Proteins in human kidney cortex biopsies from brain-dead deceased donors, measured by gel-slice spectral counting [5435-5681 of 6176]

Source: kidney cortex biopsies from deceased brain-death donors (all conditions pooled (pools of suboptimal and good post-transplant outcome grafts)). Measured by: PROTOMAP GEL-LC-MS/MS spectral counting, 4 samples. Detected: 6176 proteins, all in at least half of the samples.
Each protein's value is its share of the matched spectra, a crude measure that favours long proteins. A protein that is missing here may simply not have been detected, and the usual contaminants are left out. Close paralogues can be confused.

5435. CWF19L1 (CWF19-like protein 1)	9.1 ppm, found in 2 of 4
5436. ANAPC2 (Anaphase-promoting complex subunit 2)	9.1 ppm, found in 2 of 4
5437. LCLAT1 (Lysocardiolipin acyltransferase 1)	9.1 ppm, found in 2 of 4
5438. CDK11A (Cyclin-dependent kinase 11A)	9 ppm, found in 3 of 4
5439. CFDP1 (Craniofacial development protein 1)	9 ppm, found in 3 of 4
5440. ARHGAP6 (Rho GTPase-activating protein 6)	9 ppm, found in 3 of 4
5441. SPTA1 (Spectrin alpha chain, erythrocytic 1)	9 ppm, found in 3 of 4
5442. FBXL20 (F-box/LRR-repeat protein 20)	9 ppm, found in 3 of 4
5443. NAV1 (Neuron navigator 1)	9 ppm, found in 3 of 4
5444. TRIM26 (Tripartite motif-containing protein 26)	9 ppm, found in 3 of 4
5445. IQSEC3 (IQ motif and SEC7 domain-containing protein 3)	9 ppm, found in 3 of 4
5446. MAGI1 (Membrane-associated guanylate kinase, WW and PDZ domain-containing protein 1)	9 ppm, found in 3 of 4
5447. CCDC134 (Coiled-coil domain-containing protein 134)	9 ppm, found in 3 of 4
5448. ARHGAP10 (Rho GTPase-activating protein 10)	9 ppm, found in 3 of 4
5449. ZNF207 (BUB3-interacting and GLEBS motif-containing protein ZNF207)	9 ppm, found in 3 of 4
5450. GPX7 (Glutathione peroxidase 7)	9 ppm, found in 3 of 4
5451. FGD3 (FYVE, RhoGEF and PH domain-containing protein 3)	9 ppm, found in 3 of 4
5452. DNAH10 (Dynein axonemal heavy chain 10)	9 ppm, found in 3 of 4
5453. CLNS1A (Methylosome subunit pICln)	9 ppm, found in 3 of 4
5454. SPHKAP (A-kinase anchor protein SPHKAP)	9 ppm, found in 3 of 4
5455. DNASE2 (Deoxyribonuclease-2-alpha)	9 ppm, found in 3 of 4
5456. CYP1B1 (Cytochrome P450 1B1)	9 ppm, found in 3 of 4
5457. TRAF2 (TNF receptor-associated factor 2)	9 ppm, found in 3 of 4
5458. FBXO7 (F-box only protein 7)	9 ppm, found in 3 of 4
5459. ANKIB1 (Ankyrin repeat and IBR domain-containing protein 1)	9 ppm, found in 3 of 4
5460. ARHGAP29 (Rho GTPase-activating protein 29)	9 ppm, found in 3 of 4
5461. ICAM2 (Intercellular adhesion molecule 2)	9 ppm, found in 3 of 4
5462. SPARCL1 (SPARC-like protein 1)	8.9 ppm, found in 2 of 4
5463. GLT8D1 (Glycosyltransferase 8 domain-containing protein 1)	8.9 ppm, found in 2 of 4
5464. SRA1 (Steroid receptor RNA activator 1)	8.9 ppm, found in 2 of 4
5465. SRSF4 (Serine/arginine-rich splicing factor 4)	8.9 ppm, found in 2 of 4
5466. NPNT (Nephronectin)	8.9 ppm, found in 2 of 4
5467. KLHL22 (Kelch-like protein 22)	6.5 ppm, found in 2 of 4
5468. SHOC2 (Leucine-rich repeat protein SHOC-2)	6.5 ppm, found in 2 of 4
5469. FBXL15 (F-box/LRR-repeat protein 15)	6.5 ppm, found in 2 of 4
5470. THSD4 (Thrombospondin type-1 domain-containing protein 4)	6.5 ppm, found in 2 of 4
5471. CA8 (Carbonic anhydrase-related protein)	6.5 ppm, found in 2 of 4
5472. KIAA1143 (Uncharacterized protein KIAA1143)	6.5 ppm, found in 2 of 4
5473. SSU72 (RNA polymerase II subunit A C-terminal domain phosphatase SSU72)	6.5 ppm, found in 2 of 4
5474. PODN (Podocan)	6.5 ppm, found in 2 of 4
5475. RANBP9 (Ran-binding protein 9)	6.5 ppm, found in 2 of 4
5476. ZG16B (Pancreatic adenocarcinoma up-regulated factor)	6.5 ppm, found in 2 of 4
5477. SIPA1L3 (Signal-induced proliferation-associated 1-like protein 3)	6.5 ppm, found in 2 of 4
5478. LAMC3 (Laminin subunit gamma-3)	6.5 ppm, found in 2 of 4
5479. MTRR (Methionine synthase reductase)	6.5 ppm, found in 2 of 4
5480. GTPBP10 (GTP-binding protein 10)	6.4 ppm
5481. PEX3 (Peroxisomal biogenesis factor 3)	6.4 ppm
5482. GPR89A (Golgi pH regulator A)	6.4 ppm
5483. WWP2 (NEDD4-like E3 ubiquitin-protein ligase WWP2)	6.4 ppm
5484. KAT2A (Histone acetyltransferase KAT2A)	6.4 ppm
5485. TMOD1 (Tropomodulin-1)	6.4 ppm
5486. NIFK (MKI67 FHA domain-interacting nucleolar phosphoprotein)	6.4 ppm
5487. BLOC1S6 (Biogenesis of lysosome-related organelles complex 1 subunit 6)	6.4 ppm, found in 3 of 4
5488. COA1 (Cytochrome c oxidase assembly factor 1 homolog)	6.4 ppm
5489. CPEB4 (Cytoplasmic polyadenylation element-binding protein 4)	6.4 ppm, found in 3 of 4
5490. POU2F1 (POU domain, class 2, transcription factor 1)	6.4 ppm
5491. BORCS7 (BLOC-1-related complex subunit 7)	6.4 ppm
5492. STON1 (Stonin-1)	6.4 ppm
5493. PDSS1 (All trans-polyprenyl-diphosphate synthase PDSS1)	6.4 ppm
5494. DYRK1A (Dual specificity tyrosine-phosphorylation-regulated kinase 1A)	6.4 ppm
5495. BTN3A3 (Butyrophilin subfamily 3 member A3)	6.4 ppm, found in 3 of 4
5496. TAF5 (Transcription initiation factor TFIID subunit 5)	6.4 ppm
5497. BECN1 (Beclin-1)	6.4 ppm
5498. FRG1 (Protein FRG1)	6.4 ppm
5499. IL16 (Pro-interleukin-16)	6.4 ppm
5500. SLC25A51 (Mitochondrial nicotinamide adenine dinucleotide transporter SLC25A51)	6.4 ppm, found in 3 of 4
5501. KAT7 (Histone acetyltransferase KAT7)	6.4 ppm
5502. GET1 (Guided entry of tail-anchored proteins factor 1)	6.4 ppm
5503. CPNE2 (Copine-2)	6.4 ppm
5504. IPO8 (Importin-8)	6.4 ppm
5505. YEATS4 (YEATS domain-containing protein 4)	6.4 ppm
5506. DNAJB2 (DnaJ homolog subfamily B member 2)	6.4 ppm, found in 3 of 4
5507. ASNS (Asparagine synthetase [glutamine-hydrolyzing])	6.4 ppm, found in 3 of 4
5508. ANAPC7 (Anaphase-promoting complex subunit 7)	6.4 ppm
5509. CNOT7 (CCR4-NOT transcription complex subunit 7)	6.4 ppm
5510. PIH1D1 (PIH1 domain-containing protein 1)	6.4 ppm
5511. THBD (Thrombomodulin)	6.4 ppm
5512. WDR72 (WD repeat-containing protein 72)	6.4 ppm
5513. GRWD1 (Glutamate-rich WD repeat-containing protein 1)	6.4 ppm, found in 3 of 4
5514. ZNF787 (Zinc finger protein 787)	6.4 ppm
5515. ERCC4 (DNA repair endonuclease XPF)	6.4 ppm, found in 3 of 4
5516. C9orf78 (Splicing factor C9orf78)	6.4 ppm, found in 3 of 4
5517. CUTC (Copper homeostasis protein cutC homolog)	6.4 ppm
5518. NOL6 (Nucleolar protein 6)	6.4 ppm
5519. DUS3L (tRNA-dihydrouridine(47) synthase [NAD(P)(+)]-like)	6.4 ppm
5520. ARHGAP40 (Rho GTPase-activating protein 40)	6.4 ppm
5521. DDR1 (Epithelial discoidin domain-containing receptor 1)	6.4 ppm, found in 3 of 4
5522. AAGAB (Alpha- and gamma-adaptin-binding protein p34)	6.4 ppm
5523. TLE5 (TLE family member 5)	6.4 ppm
5524. FHIP1A (FHF complex subunit HOOK-interacting protein 1A)	6.4 ppm
5525. POLR1D (DNA-directed RNA polymerases I and III subunit RPAC2)	6.4 ppm
5526. MBP (Myelin basic protein)	6.4 ppm
5527. LRRC8D (Volume-regulated anion channel subunit LRRC8D)	6.4 ppm
5528. ABR (Active breakpoint cluster region-related protein)	6.4 ppm
5529. HSPA13 (Heat shock 70 kDa protein 13)	6.4 ppm
5530. KCTD14 (BTB/POZ domain-containing protein KCTD14)	6.4 ppm
5531. NKIRAS2 (NF-kappa-B inhibitor-interacting Ras-like protein 2)	6.4 ppm
5532. RIF1 (Telomere-associated protein RIF1)	6.4 ppm, found in 3 of 4
5533. RPS6KA4 (Ribosomal protein S6 kinase alpha-4)	6.4 ppm
5534. DOCK4 (Dedicator of cytokinesis protein 4)	6.4 ppm
5535. CRB2 (Protein crumbs homolog 2)	6.4 ppm
5536. TRIM14 (Tripartite motif-containing protein 14)	6.4 ppm
5537. CCDC25 (Coiled-coil domain-containing protein 25)	6.4 ppm
5538. NOL11 (Nucleolar protein 11)	6.4 ppm
5539. NRXN2 (Neurexin-2)	6.4 ppm
5540. PRG4 (Proteoglycan 4)	6.4 ppm
5541. NUDT7 (Peroxisomal coenzyme A diphosphatase NUDT7)	6.4 ppm, found in 3 of 4
5542. ZFX (Zinc finger X-chromosomal protein)	6.4 ppm
5543. SLC9A3 (Sodium/hydrogen exchanger 3)	6.4 ppm
5544. STX1A (Syntaxin-1A)	6.4 ppm
5545. JOSD2 (Josephin-2)	6.4 ppm
5546. CERS6 (Ceramide synthase 6)	6.4 ppm
5547. SLFN5 (Schlafen family member 5)	6.4 ppm, found in 3 of 4
5548. MTG2 (Mitochondrial ribosome-associated GTPase 2)	6.4 ppm
5549. MED18 (Mediator of RNA polymerase II transcription subunit 18)	6.4 ppm
5550. HSF1 (Heat shock factor protein 1)	6.4 ppm, found in 3 of 4
5551. ARHGEF15 (Rho guanine nucleotide exchange factor 15)	6.4 ppm, found in 3 of 4
5552. ABCB5 (ATP-binding cassette sub-family B member 5)	6.4 ppm, found in 3 of 4
5553. C22orf39 (Synaptic plasticity regulator PANTS)	6.4 ppm, found in 3 of 4
5554. SCYL3 (Protein-associating with the carboxyl-terminal domain of ezrin)	6.4 ppm, found in 3 of 4
5555. RRP7A (Ribosomal RNA-processing protein 7 homolog A)	6.4 ppm
5556. ARL2BP (ADP-ribosylation factor-like protein 2-binding protein)	6.4 ppm
5557. TFCP2L1 (Transcription factor CP2-like protein 1)	6.4 ppm
5558. GPAM (Glycerol-3-phosphate acyltransferase 1, mitochondrial)	6.4 ppm
5559. GID8 (Glucose-induced degradation protein 8 homolog)	6.4 ppm, found in 3 of 4
5560. PTEN (Phosphatidylinositol 3,4,5-trisphosphate 3-phosphatase and dual-specificity protein phosphatase PTEN)	6.4 ppm, found in 3 of 4
5561. ZNF428 (Zinc finger protein 428)	6.4 ppm
5562. MAU2 (MAU2 chromatid cohesion factor homolog)	6.4 ppm, found in 3 of 4
5563. UBE2J1 (Ubiquitin-conjugating enzyme E2 J1)	6.4 ppm, found in 3 of 4
5564. BORCS8 (BLOC-1-related complex subunit 8)	6.4 ppm
5565. OCC1 (Overexpressed in colon carcinoma 1 protein)	6.3 ppm, found in 2 of 4
5566. TBP (TATA-box-binding protein)	6.3 ppm, found in 2 of 4
5567. AIFM2 (Ferroptosis suppressor protein 1)	6.3 ppm, found in 2 of 4
5568. TRIAP1 (TP53-regulated inhibitor of apoptosis 1)	6.3 ppm, found in 2 of 4
5569. NACC1 (Nucleus accumbens-associated protein 1)	6.3 ppm, found in 2 of 4
5570. ZNF626 (Zinc finger protein 626)	6.3 ppm, found in 2 of 4
5571. C19orf25 (UPF0449 protein C19orf25)	6.3 ppm, found in 2 of 4
5572. MAP4K3 (Mitogen-activated protein kinase kinase kinase kinase 3)	6.3 ppm, found in 2 of 4
5573. HEXIM1 (Protein HEXIM1)	6.3 ppm, found in 2 of 4
5574. USP19 (Ubiquitin carboxyl-terminal hydrolase 19)	6.3 ppm, found in 2 of 4
5575. C1QA (Complement C1q subcomponent subunit A)	6.3 ppm, found in 2 of 4
5576. CREBBP (CREB-binding protein)	6.3 ppm, found in 2 of 4
5577. NEFH (Neurofilament heavy polypeptide)	6.3 ppm, found in 2 of 4
5578. BCL7C (B-cell CLL/lymphoma 7 protein family member C)	6.3 ppm, found in 2 of 4
5579. SORCS2 (VPS10 domain-containing receptor SorCS2)	6.3 ppm, found in 2 of 4
5580. SLX9 (Ribosome biogenesis protein SLX9 homolog)	6.3 ppm, found in 2 of 4
5581. ELP6 (Elongator complex protein 6)	6.3 ppm, found in 2 of 4
5582. ASCC2 (Activating signal cointegrator 1 complex subunit 2)	6.3 ppm, found in 2 of 4
5583. SETX (Probable helicase senataxin)	6.3 ppm, found in 2 of 4
5584. HERC2 (E3 ubiquitin-protein ligase HERC2)	6.3 ppm, found in 2 of 4
5585. ATG2B (Autophagy-related protein 2 homolog B)	6.3 ppm, found in 2 of 4
5586. DNAH7 (Dynein axonemal heavy chain 7)	6.3 ppm, found in 2 of 4
5587. STK38 (Serine/threonine-protein kinase 38)	6.3 ppm, found in 3 of 4
5588. BAZ1B (Tyrosine-protein kinase BAZ1B)	6.3 ppm
5589. TSPAN6 (Tetraspanin-6)	6.3 ppm, found in 3 of 4
5590. LRRC20 (Leucine-rich repeat-containing protein 20)	6.3 ppm, found in 3 of 4
5591. AKTIP (AKT-interacting protein)	6.3 ppm
5592. IGHV5-10-1 (Immunoglobulin heavy variable 5-10-1)	6.3 ppm
5593. SCAF4 (SR-related and CTD-associated factor 4)	6.3 ppm
5594. ZNF706 (Zinc finger protein 706)	6.3 ppm, found in 3 of 4
5595. FUT6 (4-galactosyl-N-acetylglucosaminide 3-alpha-L-fucosyltransferase FUT6)	6.3 ppm
5596. TAB3 (TGF-beta-activated kinase 1 and MAP3K7-binding protein 3)	6.3 ppm
5597. CRPPA (D-ribitol-5-phosphate cytidylyltransferase)	6.3 ppm
5598. AP5S1 (AP-5 complex subunit sigma-1)	6.3 ppm, found in 3 of 4
5599. UTP14A (U3 small nucleolar RNA-associated protein 14 homolog A)	6.3 ppm, found in 3 of 4
5600. ZNF148 (Zinc finger protein 148)	6.3 ppm
5601. SLC6A20 (Sodium- and chloride-dependent transporter XTRP3)	6.3 ppm, found in 3 of 4
5602. LRRC19 (Leucine-rich repeat-containing protein 19)	6.3 ppm
5603. FCN3 (Ficolin-3)	6.3 ppm
5604. POP5 (Ribonuclease P/MRP protein subunit POP5)	6.3 ppm, found in 3 of 4
5605. CWC27 (Spliceosome-associated protein CWC27 homolog)	6.3 ppm
5606. USF1 (Upstream stimulatory factor 1)	6.3 ppm
5607. STX2 (Syntaxin-2)	6.3 ppm
5608. TJAP1 (Tight junction-associated protein 1)	6.3 ppm
5609. ARHGAP8 (Rho GTPase-activating protein 8)	6.3 ppm
5610. LEO1 (RNA polymerase-associated protein LEO1)	6.3 ppm, found in 3 of 4
5611. ADIPOQ (Adiponectin)	6.3 ppm, found in 3 of 4
5612. TMEM102 (Transmembrane protein 102)	6.3 ppm
5613. UCKL1 (Uridine-cytidine kinase-like 1)	6.3 ppm, found in 3 of 4
5614. FOXI2 (Forkhead box protein I2)	6.3 ppm
5615. ARL6 (ADP-ribosylation factor-like protein 6)	6.3 ppm
5616. WDR35 (WD repeat-containing protein 35)	6.3 ppm, found in 3 of 4
5617. IKBKG (NF-kappa-B essential modulator)	6.3 ppm
5618. KAZN (Kazrin)	6.3 ppm, found in 3 of 4
5619. UBE2E1/UBE2E2 (Ubiquitin-conjugating enzyme E2 E1)	6.3 ppm
5620. POGLUT2 (Protein O-glucosyltransferase 2)	6.3 ppm
5621. CSDC2 (Cold shock domain-containing protein C2)	6.3 ppm
5622. ELP2 (Elongator complex protein 2)	6.3 ppm
5623. GABPA (GA-binding protein alpha chain)	6.3 ppm, found in 3 of 4
5624. VMA22 (Vacuolar ATPase assembly protein VMA22)	6.3 ppm, found in 3 of 4
5625. DPH6 (Diphthine--ammonia ligase)	6.3 ppm, found in 3 of 4
5626. DPP8 (Dipeptidyl peptidase 8)	6.3 ppm, found in 3 of 4
5627. ZNF22 (Zinc finger protein 22)	6.3 ppm
5628. SZT2 (KICSTOR complex protein SZT2)	6.3 ppm
5629. HDAC7 (Histone deacetylase 7)	6.3 ppm, found in 3 of 4
5630. NSMCE1 (Non-structural maintenance of chromosomes element 1 homolog)	6.3 ppm, found in 3 of 4
5631. MAP3K7 (Mitogen-activated protein kinase kinase kinase 7)	6.3 ppm, found in 3 of 4
5632. ACAN (Aggrecan core protein)	6.3 ppm, found in 3 of 4
5633. GLB1L (Beta-galactosidase-1-like protein)	6.3 ppm, found in 3 of 4
5634. SP1 (Transcription factor Sp1)	6.3 ppm
5635. ITGA9 (Integrin alpha-9)	6.3 ppm
5636. TCAIM (T-cell activation inhibitor, mitochondrial)	6.3 ppm, found in 3 of 4
5637. RNF11 (RING finger protein 11)	6.3 ppm
5638. TTC4 (Tetratricopeptide repeat protein 4)	6.3 ppm, found in 3 of 4
5639. RFX1 (MHC class II regulatory factor RFX1)	6.3 ppm, found in 3 of 4
5640. USP40 (Ubiquitin carboxyl-terminal hydrolase 40)	6.3 ppm, found in 3 of 4
5641. PARG (Poly(ADP-ribose) glycohydrolase)	6.3 ppm, found in 3 of 4
5642. ARHGAP25 (Rho GTPase-activating protein 25)	6.3 ppm, found in 3 of 4
5643. FAM3A (Protein FAM3A)	6.3 ppm, found in 3 of 4
5644. BOD1L1 (Biorientation of chromosomes in cell division protein 1-like 1)	6.3 ppm, found in 3 of 4
5645. ENTR1 (Endosome-associated-trafficking regulator 1)	6.3 ppm
5646. DNMBP (Dynamin-binding protein)	6.3 ppm
5647. TTC12 (Tetratricopeptide repeat protein 12)	6.3 ppm
5648. FBXW9 (F-box/WD repeat-containing protein 9)	6.3 ppm
5649. TAGAP (T-cell activation Rho GTPase-activating protein)	6.3 ppm, found in 3 of 4
5650. UBAP2 (Ubiquitin-associated protein 2)	6.3 ppm
5651. GANC (Neutral alpha-glucosidase C)	6.3 ppm
5652. INTS8 (Integrator complex subunit 8)	6.3 ppm, found in 3 of 4
5653. PIGBOS1 (Protein PIGBOS1)	6.3 ppm
5654. DCLRE1A (DNA cross-link repair 1A protein)	6.3 ppm, found in 3 of 4
5655. USP12 (Ubiquitin carboxyl-terminal hydrolase 12)	6.3 ppm
5656. MAP3K2 (Mitogen-activated protein kinase kinase kinase 2)	6.3 ppm, found in 3 of 4
5657. MSTO1 (Protein misato homolog 1)	6.3 ppm
5658. EML5 (Echinoderm microtubule-associated protein-like 5)	6.3 ppm, found in 3 of 4
5659. TBCC (Tubulin-specific chaperone C)	6.2 ppm, found in 3 of 4
5660. CAMSAP2 (Calmodulin-regulated spectrin-associated protein 2)	6.2 ppm, found in 3 of 4
5661. TRNAU1AP (tRNA selenocysteine 1-associated protein 1)	6.2 ppm, found in 3 of 4
5662. MAP2 (Microtubule-associated protein 2)	6.2 ppm, found in 3 of 4
5663. USH2A (Usherin)	6.2 ppm, found in 3 of 4
5664. ASDURF (ASNSD1 upstream open reading frame protein)	6.2 ppm, found in 3 of 4
5665. CNEP1R1 (Nuclear envelope phosphatase-regulatory subunit 1)	6.2 ppm, found in 3 of 4
5666. FAM110B (Protein FAM110B)	6.2 ppm, found in 3 of 4
5667. OS9 (Protein OS-9)	6.2 ppm, found in 3 of 4
5668. MYCLP1 (Putative myc-like protein MYCLP1)	6.2 ppm, found in 3 of 4
5669. OTUD4 (OTU domain-containing protein 4)	6.2 ppm, found in 3 of 4
5670. POLR2D (DNA-directed RNA polymerase II subunit RPB4)	6.2 ppm, found in 3 of 4
5671. RUFY2 (RUN and FYVE domain-containing protein 2)	6.2 ppm, found in 3 of 4
5672. CEBPZ (CCAAT/enhancer-binding protein zeta)	6.2 ppm, found in 3 of 4
5673. TUT7 (Terminal uridylyltransferase 7)	6.2 ppm, found in 3 of 4
5674. ITIH3 (Inter-alpha-trypsin inhibitor heavy chain H3)	6.2 ppm, found in 3 of 4
5675. TOGARAM2 (TOG array regulator of axonemal microtubules protein 2)	6.2 ppm, found in 3 of 4
5676. DDX23 (Probable ATP-dependent RNA helicase DDX23)	6.2 ppm, found in 3 of 4
5677. WDR24 (GATOR2 complex protein WDR24)	6.2 ppm, found in 3 of 4
5678. DCAF11 (DDB1- and CUL4-associated factor 11)	6.2 ppm, found in 3 of 4
5679. DOHH (Deoxyhypusine hydroxylase)	6.2 ppm, found in 3 of 4
5680. ABHD17B (Alpha/beta hydrolase domain-containing protein 17B)	6.2 ppm, found in 3 of 4
5681. ARG1 (Arginase-1)	6.2 ppm, found in 3 of 4